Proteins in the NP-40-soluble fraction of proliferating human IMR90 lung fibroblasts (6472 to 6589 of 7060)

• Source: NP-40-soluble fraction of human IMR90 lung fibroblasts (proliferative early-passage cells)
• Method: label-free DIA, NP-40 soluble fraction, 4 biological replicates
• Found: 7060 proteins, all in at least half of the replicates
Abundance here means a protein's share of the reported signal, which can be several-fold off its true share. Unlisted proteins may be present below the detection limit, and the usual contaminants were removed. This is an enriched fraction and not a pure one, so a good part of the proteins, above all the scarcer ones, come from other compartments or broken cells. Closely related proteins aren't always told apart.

rank	symbol	protein id	name	abundance (ppm)	annotated in
6472	HECTD4	A0A804HJX8	HECT domain E3 ubiquitin protein ligase 4	5.4	
6473	DTD2	Q96FN9	D-aminoacyl-tRNA deacylase 2	5.4	cytoplasm
6474	HSD11B1	P28845	11-beta-hydroxysteroid dehydrogenase 1	5.4	endoplasmic reticulum
6475	PHAF1	Q9BSU1	Phagosome assembly factor 1	5.3	cytoplasm and preautophagosomal structure
6476	INPP4B	O15327	Inositol polyphosphate 4-phosphatase type II	5.3	
6477	CD4	P01730	T-cell surface glycoprotein CD4	5.3	cell membrane
6478	SECISBP2L	Q93073	Selenocysteine insertion sequence-binding protein 2-like	5.3	
6479	TGS1	Q96RS0	Trimethylguanosine synthase	5.3	cytoplasm and nucleus
6480	NSD2	O96028	Histone-lysine N-methyltransferase NSD2	5.3	nucleus and chromosome
6481	ZCCHC8	Q6NZY4	Zinc finger CCHC domain-containing protein 8	5.2	nucleus and nucleoplasm
6482	AKAP13	Q12802	A-kinase anchor protein 13	5.2	cytoplasm and cytosol
6483	PMS1	P54277	PMS1 protein homolog 1	5.2	nucleus
6484	MGARP	Q8TDB4	Protein MGARP	5.2	mitochondrion
6485	ZNF503	Q96F45	Zinc finger protein 503	5.2	nucleus
6486	FBXO4	Q9UKT5	F-box only protein 4	5.2	cytoplasm
6487	CYTH2	Q99418	Cytohesin-2	5.2	cell membrane and cytoplasm
6488	NCR3LG1	Q68D85	Natural cytotoxicity triggering receptor 3 ligand 1	5.2	cell membrane
6489	ZSWIM8	A7E2V4	Zinc finger SWIM domain-containing protein 8	5.2	cytoplasm and cytosol
6490	DUSP22	Q9NRW4	Dual specificity protein phosphatase 22	5.2	cytoplasm
6491	PHF21A	Q96BD5	PHD finger protein 21A	5.2	nucleus
6492	SYNM	O15061	Synemin	5.2	cytoplasm and cytoskeleton
6493	CRADD	P78560	Death domain-containing protein CRADD	5.1	cytoplasm and nucleus
6494	KIAA1217	Q5T5P2	Sickle tail protein homolog	5.1	cytoplasm and cytoskeleton
6495	XPR1	Q9UBH6	Solute carrier family 53 member 1	5.1	cell membrane
6496	MARK3	P27448	MAP/microtubule affinity-regulating kinase 3	5.1	cell membrane and cell projection
6497	ANKRD27	Q96NW4	Ankyrin repeat domain-containing protein 27	5.1	early endosome and late endosome
6498	NLRP10	Q86W26	NACHT, LRR and PYD domains-containing protein 10	5.1	cytoplasm and cell membrane
6499	ATG14	Q6ZNE5	Beclin 1-associated autophagy-related key regulator	5.1	cytoplasm and endoplasmic reticulum
6500	NCOA3	Q9Y6Q9	Nuclear receptor coactivator 3	5.1	cytoplasm and nucleus
6501	DDX27	Q96GQ7	Probable ATP-dependent RNA helicase DDX27	5.1	nucleus and nucleolus
6502	PRRT3	Q5FWE3	Proline-rich transmembrane protein 3	5.1	membrane
6503	ZEB1	P37275	Zinc finger E-box-binding homeobox 1	5	nucleus
6504	FAM241A	Q8N8J7	Uncharacterized protein FAM241A	5	membrane
6505	SNCG	O76070	Gamma-synuclein	5	cytoplasm and perinuclear region
6506	CDKN2B	P42772	Cyclin-dependent kinase 4 inhibitor B	5	cytoplasm
6507	SERPINI1	Q99574	Neuroserpin	5	secreted and cytoplasmic vesicle
6508	MAEA	Q7L5Y9	E3 ubiquitin-protein transferase MAEA	5	cytoplasm and nucleus
6509	TGFBR2	P37173	TGF-beta receptor type-2	5	cell membrane and membrane raft
6510	ULK3	Q6PHR2	Serine/threonine-protein kinase ULK3	5	cytoplasm
6511	MSH3	P20585	DNA mismatch repair protein Msh3	5	
6512	AKAP1	Q92667	A-kinase anchor protein 1, mitochondrial	5	mitochondrion
6513	LIN54	Q6MZP7	Protein lin-54 homolog	5	nucleus
6514	TRIM4	Q9C037	E3 ubiquitin-protein ligase TRIM4	5	cytoplasm
6515	NCOA1	Q15788	Nuclear receptor coactivator 1	5	nucleus
6516	SLC25A38	Q96DW6	Mitochondrial glycine transporter	4.9	mitochondrion
6517	TSC2	P49815	Tuberin	4.9	lysosome and cytoplasm
6518	SRBD1	Q8N5C6	S1 RNA-binding domain-containing protein 1	4.9	
6519	MMTAG2	Q9BU76	Multiple myeloma tumor-associated protein 2	4.9	
6520	CCDC86	Q9H6F5	Coiled-coil domain-containing protein 86	4.9	nucleus and chromosome
6521	MED13L	Q71F56	Mediator of RNA polymerase II transcription subunit 13-like	4.9	nucleus
6522	MAGI3	Q5TCQ9	Membrane-associated guanylate kinase, WW and PDZ domain-containing protein 3	4.9	cell membrane and cell junction
6523	CHST12	Q9NRB3	Carbohydrate sulfotransferase 12	4.9	Golgi
6524	RBX1	P62877	E3 ubiquitin-protein ligase RBX1	4.9	cytoplasm and nucleus
6525	EZH2	Q15910	Histone-lysine N-methyltransferase EZH2	4.9	nucleus
6526	GPN2	Q9H9Y4	GPN-loop GTPase 2	4.9	
6527	IQSEC2	Q5JU85	IQ motif and SEC7 domain-containing protein 2	4.9	cytoplasm
6528	STMN3	Q9NZ72	Stathmin-3	4.9	Golgi and cell projection
6529	DCLK2	Q8N568	Serine/threonine-protein kinase DCLK2	4.9	cytoplasm and cytoskeleton
6530	CCDC102A	Q96A19	Coiled-coil domain-containing protein 102A	4.9	
6531	NUDT12	Q9BQG2	NAD-capped RNA hydrolase NUDT12	4.9	cytoplasm and peroxisome
6532	HSPBAP1	Q96EW2	HSPB1-associated protein 1	4.8	cytoplasm
6533	FMN2	Q9NZ56	Formin-2	4.8	cytoplasm and cytoskeleton
6534	CASC3	O15234	Protein CASC3	4.8	cytoplasm and perinuclear region
6535	MAP7D3	Q8IWC1	MAP7 domain-containing protein 3	4.8	cytoplasm and cytoskeleton
6536	SEMA6D	Q8NFY4	Semaphorin-6D	4.8	cell membrane and cytoplasm
6537	RIC1	Q4ADV7	Guanine nucleotide exchange factor subunit RIC1	4.8	cytoplasm and cytosol
6538	DDX54	Q8TDD1	ATP-dependent RNA helicase DDX54	4.8	nucleus and nucleolus
6539	PDCD11	Q14690	Protein RRP5 homolog	4.8	nucleus and nucleolus
6540	MAP3K4	Q9Y6R4	Mitogen-activated protein kinase kinase kinase 4	4.7	cytoplasm and perinuclear region
6541	PDZD8	Q8NEN9	PDZ domain-containing protein 8	4.7	endoplasmic reticulum
6542	WDR7	Q9Y4E6	WD repeat-containing protein 7	4.7	
6543	DENND6A	Q8IWF6	Protein DENND6A	4.7	recycling endosome and cytoplasm
6544	MEGF8	Q7Z7M0	Multiple epidermal growth factor-like domains protein 8	4.7	membrane
6545	SFR1	Q86XK3	Swi5-dependent recombination DNA repair protein 1 homolog	4.7	nucleus
6546	FAM171A2	A8MVW0	Protein FAM171A2	4.7	membrane
6547	MED24	O75448	Mediator of RNA polymerase II transcription subunit 24	4.7	nucleus
6548	CCDC82	Q8N4S0	Coiled-coil domain-containing protein 82	4.7	
6549	KAZN	Q674X7	Kazrin	4.7	cytoplasm and cytoskeleton
6550	WDFY3	Q8IZQ1	WD repeat and FYVE domain-containing protein 3	4.7	nucleus and cytoplasm
6551	PARP14	Q460N5	Protein mono-ADP-ribosyltransferase PARP14	4.7	nucleus and cytoplasm
6552	AGTPBP1	Q9UPW5	Cytosolic carboxypeptidase 1	4.7	cytoplasm and cytosol
6553	RAB28	P51157	Ras-related protein Rab-28	4.7	cell membrane and cytoplasm
6554	RBM33	Q96EV2	RNA-binding protein 33	4.7	nucleus and cytoplasm
6555	MLST8	Q9BVC4	Target of rapamycin complex subunit LST8	4.7	lysosome and cytoplasm
6556	RAB27B	O00194	Ras-related protein Rab-27B	4.7	membrane and late endosome
6557	NFRKB	Q6P4R8	Nuclear factor related to kappa-B-binding protein	4.6	nucleus
6558	TNIK	Q9UKE5	TRAF2 and NCK-interacting protein kinase	4.6	nucleus and cytoplasm
6559	HAX1	O00165	HCLS1-associated protein X-1	4.6	mitochondrion and endoplasmic reticulum
6560	ACTA1	P68133	Actin, alpha skeletal muscle	4.6	cytoplasm and cytoskeleton
6561	PTPN13	Q12923	Tyrosine-protein phosphatase non-receptor type 13	4.6	cytoplasm and cytoskeleton
6562	RELB	Q01201	Transcription factor RelB	4.6	nucleus and cytoplasm
6563	GLYR1	Q49A26	Cytokine-like nuclear factor N-PAC	4.6	nucleus and chromosome
6564	NCOR1	O75376	Nuclear receptor corepressor 1	4.6	nucleus
6565	GRPR	P30550	Gastrin-releasing peptide receptor	4.6	cell membrane
6566	MRPL35	Q9NZE8	Large ribosomal subunit protein bL35m	4.6	mitochondrion
6567	BBS7	Q8IWZ6	BBSome complex member BBS7	4.6	cell projection and cilium membrane
6568	SEMG1	P04279	Semenogelin-1	4.6	secreted
6569	TRUB2	O95900	Pseudouridylate synthase TRUB2, mitochondrial	4.5	mitochondrion
6570	FGD4	Q96M96	FYVE, RhoGEF and PH domain-containing protein 4	4.5	cytoplasm and cytoskeleton
6571	PEAK1	Q9H792	Inactive tyrosine-protein kinase PEAK1	4.5	cytoplasm and cytoskeleton
6572	CTSF	Q9UBX1	Cathepsin F	4.5	lysosome
6573	INTS5	Q6P9B9	Integrator complex subunit 5	4.5	nucleus and cytoplasm
6574	NCOA7	Q8NI08	Nuclear receptor coactivator 7	4.5	nucleus
6575	DMXL1	Q9Y485	DmX-like protein 1	4.5	
6576	TMEM243	Q9BU79	Transmembrane protein 243	4.5	membrane
6577	MROH1	Q8NDA8	Maestro heat-like repeat-containing protein family member 1	4.5	lysosome
6578	NCBP2AS2	Q69YL0	Protein NCBP2AS2	4.4	
6579	AMBRA1	Q9C0C7	Activating molecule in BECN1-regulated autophagy protein 1	4.4	endoplasmic reticulum and cytoplasm
6580	ABCD1	P33897	ATP-binding cassette sub-family D member 1	4.4	peroxisome and mitochondrion
6581	SYNE3	Q6ZMZ3	Nesprin-3	4.4	nucleus and rough endoplasmic reticulum
6582	SLC29A3	Q9BZD2	Equilibrative nucleoside transporter 3	4.4	lysosome and late endosome membrane
6583	APBA1	Q02410	Amyloid-beta A4 precursor protein-binding family A member 1	4.4	cytoplasm and perinuclear region
6584	CFAP410	O43822	Cilia- and flagella-associated protein 410	4.4	mitochondrion and cytoplasm
6585	APBB2	Q92870	Amyloid beta precursor protein binding family B member 2	4.4	endoplasmic reticulum and Golgi
6586	BANP	Q8N9N5	Protein BANP	4.4	nucleus and cytoplasm
6587	SH3BP5	O60239	SH3 domain-binding protein 5	4.3	cytoplasmic vesicle membrane and mitochondrion
6588	ID1	P41134	DNA-binding protein inhibitor ID-1	4.3	cytoplasm and nucleus
6589	RNF213	Q63HN8	E3 ubiquitin-protein ligase RNF213	4.3	cytoplasm and cytosol